# Whole-cell proteome of human CAPAN-2 pancreatic adenocarcinoma cells [1-245 of 4911]

CAPAN-2 is a well-differentiated human pancreatic ductal adenocarcinoma cell line. It was one of five pancreatic lines profiled to survey expression of MUC13, a transmembrane mucin linked to pancreatic cancer progression. Whole-cell lysates were digested and analysed by label-free data-independent LC-MS.

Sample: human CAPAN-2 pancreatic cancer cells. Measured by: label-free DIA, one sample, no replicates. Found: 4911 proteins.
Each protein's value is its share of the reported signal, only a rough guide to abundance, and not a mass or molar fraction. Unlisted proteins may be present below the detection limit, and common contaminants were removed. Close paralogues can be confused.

{"symbol": "KRT8", "description": "Keratin, type II cytoskeletal 8", "abundance (%)": 7.3}
{"symbol": "KRT19", "description": "Keratin, type I cytoskeletal 19", "abundance (%)": 5.3}
{"symbol": "KRT18", "description": "Keratin, type I cytoskeletal 18", "abundance (%)": 4}
{"symbol": "ACTB", "description": "Actin, cytoplasmic 1", "abundance (%)": 2.3}
{"symbol": "H4C1", "description": "Histone H4", "abundance (%)": 1.7}
{"symbol": "KRT7", "description": "Keratin, type II cytoskeletal 7", "abundance (%)": 1.5}
{"symbol": "TGM2", "description": "Protein-glutamine gamma-glutamyltransferase 2", "abundance (%)": 1.4}
{"symbol": "VIM", "description": "Vimentin", "abundance (%)": 1.2}
{"symbol": "PKM", "description": "Pyruvate kinase PKM", "abundance (%)": 1.1}
{"symbol": "FLNB", "description": "Filamin-B", "abundance (%)": 1}
{"symbol": "GAPDH", "description": "Glyceraldehyde-3-phosphate dehydrogenase", "abundance (%)": 0.94}
{"symbol": "H2AX", "description": "Histone H2AX", "abundance (%)": 0.87}
{"symbol": "HSP90AA1", "description": "Heat shock protein HSP 90-alpha", "abundance (%)": 0.85}
{"symbol": "ANXA2", "description": "Annexin A2", "abundance (%)": 0.81}
{"symbol": "HSPA8", "description": "Heat shock cognate 71 kDa protein", "abundance (%)": 0.8}
{"symbol": "H2BC12L", "description": "Histone H2B type F-S", "abundance (%)": 0.78}
{"symbol": "PLEC", "description": "Plectin", "abundance (%)": 0.76}
{"symbol": "LMNA", "description": "Prelamin-A/C", "abundance (%)": 0.73}
{"symbol": "ACTA2", "description": "Actin, aortic smooth muscle", "abundance (%)": 0.63}
{"symbol": "S100A6", "description": "Protein S100-A6", "abundance (%)": 0.63}
{"symbol": "AHNAK", "description": "Neuroblast differentiation-associated protein AHNAK", "abundance (%)": 0.62}
{"symbol": "EEF1A1", "description": "Elongation factor 1-alpha 1", "abundance (%)": 0.62}
{"symbol": "TUBB4B", "description": "Tubulin beta-4B chain", "abundance (%)": 0.6}
{"symbol": "H3C1", "description": "Histone H3.1", "abundance (%)": 0.6}
{"symbol": "HNRNPA2B1", "description": "Heterogeneous nuclear ribonucleoproteins A2/B1", "abundance (%)": 0.59}
{"symbol": "TUBA1C", "description": "Tubulin alpha-1C chain", "abundance (%)": 0.59}
{"symbol": "PPIA", "description": "Peptidyl-prolyl cis-trans isomerase A", "abundance (%)": 0.58}
{"symbol": "RPS27A", "description": "Ubiquitin-ribosomal protein eS31 fusion protein", "abundance (%)": 0.57}
{"symbol": "ACTN4", "description": "Alpha-actinin-4", "abundance (%)": 0.55}
{"symbol": "ENO1", "description": "Alpha-enolase", "abundance (%)": 0.52}
{"symbol": "TPI1", "description": "Triosephosphate isomerase", "abundance (%)": 0.49}
{"symbol": "HSPA5", "description": "Endoplasmic reticulum chaperone BiP", "abundance (%)": 0.48}
{"symbol": "MYH9", "description": "Myosin-9", "abundance (%)": 0.48}
{"symbol": "YWHAE", "description": "14-3-3 protein epsilon", "abundance (%)": 0.41}
{"symbol": "TKT", "description": "Transketolase", "abundance (%)": 0.39}
{"symbol": "HSPD1", "description": "60 kDa heat shock protein, mitochondrial", "abundance (%)": 0.39}
{"symbol": "MDH2", "description": "Malate dehydrogenase, mitochondrial", "abundance (%)": 0.38}
{"symbol": "DPP4", "description": "Dipeptidyl peptidase 4", "abundance (%)": 0.36}
{"symbol": "SYNCRIP", "description": "Heterogeneous nuclear ribonucleoprotein Q", "abundance (%)": 0.35}
{"symbol": "PGK1", "description": "Phosphoglycerate kinase 1", "abundance (%)": 0.32}
{"symbol": "ANXA4", "description": "Annexin A4", "abundance (%)": 0.31}
{"symbol": "HSPA1B", "description": "Heat shock 70 kDa protein 1B", "abundance (%)": 0.31}
{"symbol": "ATP5F1A", "description": "ATP synthase F(1) complex subunit alpha, mitochondrial", "abundance (%)": 0.31}
{"symbol": "EZR", "description": "Ezrin", "abundance (%)": 0.3}
{"symbol": "ANXA1", "description": "Annexin A1", "abundance (%)": 0.29}
{"symbol": "FLNA", "description": "Filamin-A", "abundance (%)": 0.28}
{"symbol": "CLTC", "description": "Clathrin heavy chain 1", "abundance (%)": 0.28}
{"symbol": "HSP90B1", "description": "Endoplasmin", "abundance (%)": 0.27}
{"symbol": "LDHA", "description": "L-lactate dehydrogenase A chain", "abundance (%)": 0.27}
{"symbol": "ALDOA", "description": "Fructose-bisphosphate aldolase A", "abundance (%)": 0.27}
{"symbol": "SPTAN1", "description": "Spectrin alpha chain, non-erythrocytic 1", "abundance (%)": 0.27}
{"symbol": "S100A11", "description": "Protein S100-A11", "abundance (%)": 0.26}
{"symbol": "P4HB", "description": "Protein disulfide-isomerase", "abundance (%)": 0.26}
{"symbol": "HSPA9", "description": "Stress-70 protein, mitochondrial", "abundance (%)": 0.26}
{"symbol": "GSTP1", "description": "Glutathione S-transferase P", "abundance (%)": 0.25}
{"symbol": "TALDO1", "description": "Transaldolase", "abundance (%)": 0.25}
{"symbol": "PDIA4", "description": "Protein disulfide-isomerase A4", "abundance (%)": 0.24}
{"symbol": "EEF2", "description": "Elongation factor 2", "abundance (%)": 0.24}
{"symbol": "CALR", "description": "Calreticulin", "abundance (%)": 0.23}
{"symbol": "SPTBN1", "description": "Spectrin beta chain, non-erythrocytic 1", "abundance (%)": 0.23}
{"symbol": "ANXA3", "description": "Annexin A3", "abundance (%)": 0.22}
{"symbol": "CAPG", "description": "Macrophage-capping protein", "abundance (%)": 0.22}
{"symbol": "ALDH1A3", "description": "Retinaldehyde dehydrogenase 3", "abundance (%)": 0.22}
{"symbol": "VDAC1", "description": "Non-selective voltage-gated ion channel VDAC1", "abundance (%)": 0.22}
{"symbol": "ATP5F1B", "description": "ATP synthase F(1) complex subunit beta, mitochondrial", "abundance (%)": 0.22}
{"symbol": "CANX", "description": "Calnexin", "abundance (%)": 0.21}
{"symbol": "HNRNPK", "description": "Heterogeneous nuclear ribonucleoprotein K", "abundance (%)": 0.21}
{"symbol": "YWHAZ", "description": "14-3-3 protein zeta/delta", "abundance (%)": 0.21}
{"symbol": "NPM1", "description": "Nucleophosmin", "abundance (%)": 0.21}
{"symbol": "HSPE1", "description": "10 kDa heat shock protein, mitochondrial", "abundance (%)": 0.21}
{"symbol": "HNRNPA1", "description": "Heterogeneous nuclear ribonucleoprotein A1", "abundance (%)": 0.2}
{"symbol": "SLC25A6", "description": "ADP/ATP translocase 3", "abundance (%)": 0.2}
{"symbol": "MYH14", "description": "Myosin-14", "abundance (%)": 0.2}
{"symbol": "PPIB", "description": "Peptidyl-prolyl cis-trans isomerase B", "abundance (%)": 0.19}
{"symbol": "PDIA3", "description": "Protein disulfide-isomerase A3", "abundance (%)": 0.18}
{"symbol": "DYNC1H1", "description": "Cytoplasmic dynein 1 heavy chain 1", "abundance (%)": 0.18}
{"symbol": "YWHAG", "description": "14-3-3 protein gamma", "abundance (%)": 0.18}
{"symbol": "PSME1", "description": "Proteasome activator complex subunit 1", "abundance (%)": 0.18}
{"symbol": "PRKDC", "description": "DNA-dependent protein kinase catalytic subunit", "abundance (%)": 0.18}
{"symbol": "RPN1", "description": "Dolichyl-diphosphooligosaccharide--protein glycosyltransferase subunit 1", "abundance (%)": 0.18}
{"symbol": "NCL", "description": "Nucleolin", "abundance (%)": 0.18}
{"symbol": "HNRNPU", "description": "Heterogeneous nuclear ribonucleoprotein U", "abundance (%)": 0.18}
{"symbol": "HSP90AB1", "description": "Heat shock protein HSP 90-beta", "abundance (%)": 0.18}
{"symbol": "HNRNPC", "description": "Heterogeneous nuclear ribonucleoproteins C1/C2", "abundance (%)": 0.17}
{"symbol": "TAGLN2", "description": "Transgelin-2", "abundance (%)": 0.17}
{"symbol": "LGALS3", "description": "Galectin-3", "abundance (%)": 0.17}
{"symbol": "LMNB1", "description": "Lamin-B1", "abundance (%)": 0.16}
{"symbol": "HNRNPM", "description": "Heterogeneous nuclear ribonucleoprotein M", "abundance (%)": 0.16}
{"symbol": "GANAB", "description": "Neutral alpha-glucosidase AB", "abundance (%)": 0.16}
{"symbol": "CTSD", "description": "Cathepsin D", "abundance (%)": 0.16}
{"symbol": "H2BC26", "description": "Histone H2B type 3-B", "abundance (%)": 0.16}
{"symbol": "CAP1", "description": "Adenylyl cyclase-associated protein 1", "abundance (%)": 0.15}
{"symbol": "STIP1", "description": "Stress-induced-phosphoprotein 1", "abundance (%)": 0.15}
{"symbol": "CFL1", "description": "Cofilin-1", "abundance (%)": 0.15}
{"symbol": "H1-4", "description": "Histone H1.4", "abundance (%)": 0.15}
{"symbol": "EEF1G", "description": "Elongation factor 1-gamma", "abundance (%)": 0.15}
{"symbol": "PRDX5", "description": "Peroxiredoxin-5, mitochondrial", "abundance (%)": 0.15}
{"symbol": "PRDX1", "description": "Peroxiredoxin-1", "abundance (%)": 0.15}
{"symbol": "HMGB1", "description": "High mobility group protein B1", "abundance (%)": 0.15}
{"symbol": "H1-5", "description": "Histone H1.5", "abundance (%)": 0.15}
{"symbol": "RPS3A", "description": "Small ribosomal subunit protein eS1", "abundance (%)": 0.15}
{"symbol": "TUFM", "description": "Elongation factor Tu, mitochondrial", "abundance (%)": 0.14}
{"symbol": "CALM1", "description": "Calmodulin-1", "abundance (%)": 0.14}
{"symbol": "HSPB1", "description": "Heat shock protein beta-1", "abundance (%)": 0.14}
{"symbol": "IQGAP1", "description": "Ras GTPase-activating-like protein IQGAP1", "abundance (%)": 0.14}
{"symbol": "RPS4X", "description": "Small ribosomal subunit protein eS4, X isoform", "abundance (%)": 0.14}
{"symbol": "PPL", "description": "Periplakin", "abundance (%)": 0.14}
{"symbol": "NME2", "description": "Nucleoside diphosphate kinase B", "abundance (%)": 0.13}
{"symbol": "MACROH2A1", "description": "Core histone macro-H2A.1", "abundance (%)": 0.13}
{"symbol": "HNRNPH1", "description": "Heterogeneous nuclear ribonucleoprotein H", "abundance (%)": 0.13}
{"symbol": "RPS3", "description": "Small ribosomal subunit protein uS3", "abundance (%)": 0.13}
{"symbol": "WDR1", "description": "WD repeat-containing protein 1", "abundance (%)": 0.13}
{"symbol": "HNRNPD", "description": "Heterogeneous nuclear ribonucleoprotein D0", "abundance (%)": 0.13}
{"symbol": "TPM1", "description": "Tropomyosin alpha-1 chain", "abundance (%)": 0.12}
{"symbol": "ACTN1", "description": "Alpha-actinin-1", "abundance (%)": 0.12}
{"symbol": "COTL1", "description": "Coactosin-like protein", "abundance (%)": 0.12}
{"symbol": "PHB2", "description": "Prohibitin-2", "abundance (%)": 0.12}
{"symbol": "HADHA", "description": "Trifunctional enzyme subunit alpha, mitochondrial", "abundance (%)": 0.12}
{"symbol": "YWHAQ", "description": "14-3-3 protein theta", "abundance (%)": 0.12}
{"symbol": "IDH1", "description": "Isocitrate dehydrogenase [NADP] cytoplasmic", "abundance (%)": 0.12}
{"symbol": "CTTN", "description": "Src substrate cortactin", "abundance (%)": 0.12}
{"symbol": "H3-7", "description": "Histone H3-7", "abundance (%)": 0.11}
{"symbol": "PFN1", "description": "Profilin-1", "abundance (%)": 0.11}
{"symbol": "RPL3", "description": "Large ribosomal subunit protein uL3", "abundance (%)": 0.11}
{"symbol": "FASN", "description": "Fatty acid synthase", "abundance (%)": 0.11}
{"symbol": "VDAC2", "description": "Non-selective voltage-gated ion channel VDAC2", "abundance (%)": 0.11}
{"symbol": "DHX9", "description": "ATP-dependent RNA helicase A", "abundance (%)": 0.11}
{"symbol": "CTNNA1", "description": "Catenin alpha-1", "abundance (%)": 0.11}
{"symbol": "MYOF", "description": "Myoferlin", "abundance (%)": 0.11}
{"symbol": "TPM4", "description": "Tropomyosin alpha-4 chain", "abundance (%)": 0.11}
{"symbol": "CFL2", "description": "Cofilin-2", "abundance (%)": 0.1}
{"symbol": "NUMA1", "description": "Nuclear mitotic apparatus protein 1", "abundance (%)": 0.1}
{"symbol": "CLIC1", "description": "Chloride intracellular channel protein 1", "abundance (%)": 0.1}
{"symbol": "RAB1A", "description": "Ras-related protein Rab-1A", "abundance (%)": 0.1}
{"symbol": "RAN", "description": "GTP-binding nuclear protein Ran", "abundance (%)": 0.1}
{"symbol": "PARK7", "description": "Parkinson disease protein 7", "abundance (%)": 0.1}
{"symbol": "TMSB4X", "description": "Thymosin beta-4", "abundance (%)": 0.1}
{"symbol": "HDGF", "description": "Hepatoma-derived growth factor", "abundance (%)": 0.1}
{"symbol": "SFPQ", "description": "Splicing factor, proline- and glutamine-rich", "abundance (%)": 0.1}
{"symbol": "UBA1", "description": "Ubiquitin-like modifier-activating enzyme 1", "abundance (%)": 0.1}
{"symbol": "GLUD1", "description": "Glutamate dehydrogenase 1, mitochondrial", "abundance (%)": 0.1}
{"symbol": "HNRNPL", "description": "Heterogeneous nuclear ribonucleoprotein L", "abundance (%)": 0.1}
{"symbol": "AARS1", "description": "Alanine--tRNA ligase, cytoplasmic", "abundance (%)": 0.098}
{"symbol": "IMMT", "description": "MICOS complex subunit MIC60", "abundance (%)": 0.097}
{"symbol": "YARS1", "description": "Tyrosine--tRNA ligase, cytoplasmic", "abundance (%)": 0.097}
{"symbol": "SRI", "description": "Sorcin", "abundance (%)": 0.096}
{"symbol": "PA2G4", "description": "Proliferation-associated protein 2G4", "abundance (%)": 0.095}
{"symbol": "XRCC6", "description": "X-ray repair cross-complementing protein 6", "abundance (%)": 0.095}
{"symbol": "ANP32A", "description": "Acidic leucine-rich nuclear phosphoprotein 32 family member A", "abundance (%)": 0.094}
{"symbol": "NPEPPS", "description": "Puromycin-sensitive aminopeptidase", "abundance (%)": 0.093}
{"symbol": "PRDX6", "description": "Peroxiredoxin-6", "abundance (%)": 0.093}
{"symbol": "APMAP", "description": "Adipocyte plasma membrane-associated protein", "abundance (%)": 0.093}
{"symbol": "PDIA6", "description": "Protein disulfide-isomerase A6", "abundance (%)": 0.093}
{"symbol": "GOT2", "description": "Aspartate aminotransferase, mitochondrial", "abundance (%)": 0.092}
{"symbol": "EEF1D", "description": "Elongation factor 1-delta", "abundance (%)": 0.092}
{"symbol": "MYL6", "description": "Myosin light polypeptide 6", "abundance (%)": 0.091}
{"symbol": "RAB11B", "description": "Ras-related protein Rab-11B", "abundance (%)": 0.091}
{"symbol": "HADHB", "description": "Trifunctional enzyme subunit beta, mitochondrial", "abundance (%)": 0.091}
{"symbol": "GDI2", "description": "Rab GDP dissociation inhibitor beta", "abundance (%)": 0.09}
{"symbol": "PHB1", "description": "Prohibitin 1", "abundance (%)": 0.09}
{"symbol": "DDX39B", "description": "Spliceosome RNA helicase DDX39B", "abundance (%)": 0.09}
{"symbol": "RACK1", "description": "Small ribosomal subunit protein RACK1", "abundance (%)": 0.089}
{"symbol": "HSD17B11", "description": "Estradiol 17-beta-dehydrogenase 11", "abundance (%)": 0.089}
{"symbol": "KTN1", "description": "Kinectin", "abundance (%)": 0.088}
{"symbol": "ITGB1", "description": "Integrin beta-1", "abundance (%)": 0.088}
{"symbol": "PFKP", "description": "ATP-dependent 6-phosphofructokinase, platelet type", "abundance (%)": 0.086}
{"symbol": "XRCC5", "description": "X-ray repair cross-complementing protein 5", "abundance (%)": 0.086}
{"symbol": "CAPN1", "description": "Calpain-1 catalytic subunit", "abundance (%)": 0.086}
{"symbol": "TUBA4A", "description": "Tubulin alpha-4A chain", "abundance (%)": 0.086}
{"symbol": "SERPINB1", "description": "Leukocyte elastase inhibitor", "abundance (%)": 0.086}
{"symbol": "H1-0", "description": "Histone H1.0", "abundance (%)": 0.085}
{"symbol": "PCNA", "description": "Proliferating cell nuclear antigen", "abundance (%)": 0.085}
{"symbol": "BLVRB", "description": "Flavin reductase (NADPH)", "abundance (%)": 0.085}
{"symbol": "VCL", "description": "Vinculin", "abundance (%)": 0.085}
{"symbol": "YWHAB", "description": "14-3-3 protein beta/alpha", "abundance (%)": 0.084}
{"symbol": "ANXA11", "description": "Annexin A11", "abundance (%)": 0.084}
{"symbol": "CS", "description": "Citrate synthase, mitochondrial", "abundance (%)": 0.083}
{"symbol": "EIF5A", "description": "Eukaryotic translation initiation factor 5A-1", "abundance (%)": 0.083}
{"symbol": "MTHFD1", "description": "C-1-tetrahydrofolate synthase, cytoplasmic", "abundance (%)": 0.083}
{"symbol": "HSPA4", "description": "Heat shock 70 kDa protein 4", "abundance (%)": 0.082}
{"symbol": "RPL7", "description": "Large ribosomal subunit protein uL30", "abundance (%)": 0.081}
{"symbol": "SP100", "description": "Nuclear autoantigen Sp-100", "abundance (%)": 0.081}
{"symbol": "SOD1", "description": "Superoxide dismutase [Cu-Zn]", "abundance (%)": 0.081}
{"symbol": "LGALS3BP", "description": "Galectin-3-binding protein", "abundance (%)": 0.08}
{"symbol": "RPLP2", "description": "Large ribosomal subunit protein P2", "abundance (%)": 0.08}
{"symbol": "S100P", "description": "Protein S100-P", "abundance (%)": 0.079}
{"symbol": "DDX17", "description": "Probable ATP-dependent RNA helicase DDX17", "abundance (%)": 0.079}
{"symbol": "RPS2", "description": "Small ribosomal subunit protein uS5", "abundance (%)": 0.078}
{"symbol": "EIF4A2", "description": "Eukaryotic initiation factor 4A-II", "abundance (%)": 0.078}
{"symbol": "ATP1A1", "description": "Sodium/potassium-transporting ATPase subunit alpha-1", "abundance (%)": 0.078}
{"symbol": "RPS11", "description": "Small ribosomal subunit protein uS17", "abundance (%)": 0.078}
{"symbol": "NONO", "description": "Non-POU domain-containing octamer-binding protein", "abundance (%)": 0.077}
{"symbol": "CCT3", "description": "T-complex protein 1 subunit gamma", "abundance (%)": 0.076}
{"symbol": "ECI1", "description": "Enoyl-CoA delta isomerase 1, mitochondrial", "abundance (%)": 0.076}
{"symbol": "RPS19", "description": "Small ribosomal subunit protein eS19", "abundance (%)": 0.076}
{"symbol": "HNRNPF", "description": "Heterogeneous nuclear ribonucleoprotein F", "abundance (%)": 0.076}
{"symbol": "MVP", "description": "Major vault protein", "abundance (%)": 0.075}
{"symbol": "PCBP1", "description": "Poly(rC)-binding protein 1", "abundance (%)": 0.075}
{"symbol": "AHNAK2", "description": "Protein AHNAK2", "abundance (%)": 0.075}
{"symbol": "SNCG", "description": "Gamma-synuclein", "abundance (%)": 0.075}
{"symbol": "RPL6", "description": "Large ribosomal subunit protein eL6", "abundance (%)": 0.074}
{"symbol": "PTBP1", "description": "Polypyrimidine tract-binding protein 1", "abundance (%)": 0.074}
{"symbol": "HYOU1", "description": "Hypoxia up-regulated protein 1", "abundance (%)": 0.074}
{"symbol": "RPS18", "description": "Small ribosomal subunit protein uS13", "abundance (%)": 0.074}
{"symbol": "PDLIM1", "description": "PDZ and LIM domain protein 1", "abundance (%)": 0.073}
{"symbol": "CALU", "description": "Calumenin", "abundance (%)": 0.073}
{"symbol": "RPS9", "description": "Small ribosomal subunit protein uS4", "abundance (%)": 0.073}
{"symbol": "COPA", "description": "Coatomer subunit alpha", "abundance (%)": 0.072}
{"symbol": "PABPC1", "description": "Polyadenylate-binding protein 1", "abundance (%)": 0.072}
{"symbol": "CCT8", "description": "T-complex protein 1 subunit theta", "abundance (%)": 0.071}
{"symbol": "RPS8", "description": "Small ribosomal subunit protein eS8", "abundance (%)": 0.07}
{"symbol": "PCK2", "description": "Phosphoenolpyruvate carboxykinase [GTP], mitochondrial", "abundance (%)": 0.07}
{"symbol": "LASP1", "description": "LIM and SH3 domain protein 1", "abundance (%)": 0.07}
{"symbol": "EPHX1", "description": "Epoxide hydrolase 1", "abundance (%)": 0.069}
{"symbol": "FAM3C", "description": "Protein FAM3C", "abundance (%)": 0.069}
{"symbol": "CCT2", "description": "T-complex protein 1 subunit beta", "abundance (%)": 0.068}
{"symbol": "TPT1", "description": "Translationally-controlled tumor protein", "abundance (%)": 0.068}
{"symbol": "PRKCSH", "description": "Glucosidase 2 subunit beta", "abundance (%)": 0.068}
{"symbol": "EPRS1", "description": "Bifunctional glutamate/proline--tRNA ligase", "abundance (%)": 0.068}
{"symbol": "ILF3", "description": "Interleukin enhancer-binding factor 3", "abundance (%)": 0.068}
{"symbol": "ITGB4", "description": "Integrin beta-4", "abundance (%)": 0.067}
{"symbol": "LMNB2", "description": "Lamin-B2", "abundance (%)": 0.067}
{"symbol": "RPS12", "description": "Small ribosomal subunit protein eS12", "abundance (%)": 0.067}
{"symbol": "LIMA1", "description": "LIM domain and actin-binding protein 1", "abundance (%)": 0.066}
{"symbol": "SLC3A2", "description": "Amino acid transporter heavy chain SLC3A2", "abundance (%)": 0.066}
{"symbol": "VCP", "description": "Transitional endoplasmic reticulum ATPase", "abundance (%)": 0.066}
{"symbol": "ATP2A2", "description": "Sarcoplasmic/endoplasmic reticulum calcium ATPase 2", "abundance (%)": 0.066}
{"symbol": "SND1", "description": "Staphylococcal nuclease domain-containing protein 1", "abundance (%)": 0.066}
{"symbol": "MATR3", "description": "Matrin-3", "abundance (%)": 0.066}
{"symbol": "HMGB2", "description": "High mobility group protein B2", "abundance (%)": 0.065}
{"symbol": "JUP", "description": "Junction plakoglobin", "abundance (%)": 0.065}
{"symbol": "DARS1", "description": "Aspartate--tRNA ligase, cytoplasmic", "abundance (%)": 0.065}
{"symbol": "RPS16", "description": "Small ribosomal subunit protein uS9", "abundance (%)": 0.065}
{"symbol": "RPL4", "description": "Large ribosomal subunit protein uL4", "abundance (%)": 0.064}
{"symbol": "HNRNPR", "description": "Heterogeneous nuclear ribonucleoprotein R", "abundance (%)": 0.064}
{"symbol": "HSPH1", "description": "Heat shock protein 105 kDa", "abundance (%)": 0.064}
{"symbol": "RPSA", "description": "Small ribosomal subunit protein uS2", "abundance (%)": 0.064}
{"symbol": "RPL7A", "description": "Large ribosomal subunit protein eL8", "abundance (%)": 0.063}
{"symbol": "NCEH1", "description": "Neutral cholesterol ester hydrolase 1", "abundance (%)": 0.062}
{"symbol": "GARS1", "description": "Glycine--tRNA ligase", "abundance (%)": 0.062}
{"symbol": "STMN1", "description": "Stathmin", "abundance (%)": 0.061}
{"symbol": "HNRNPA3", "description": "Heterogeneous nuclear ribonucleoprotein A3", "abundance (%)": 0.061}
{"symbol": "RPS13", "description": "Small ribosomal subunit protein uS15", "abundance (%)": 0.061}
{"symbol": "RTN3", "description": "Reticulon-3", "abundance (%)": 0.061}
{"symbol": "RBMX", "description": "RNA-binding motif protein, X chromosome", "abundance (%)": 0.061}

Simple-epithelial keratins 8, 19, 18 and 7 dominate, as expected for a differentiated ductal carcinoma line, and tissue transglutaminase (TGM2) also ranks high. Apical and membrane-associated proteins such as ezrin, annexin A4 and dipeptidyl peptidase 4 are among the abundant proteins.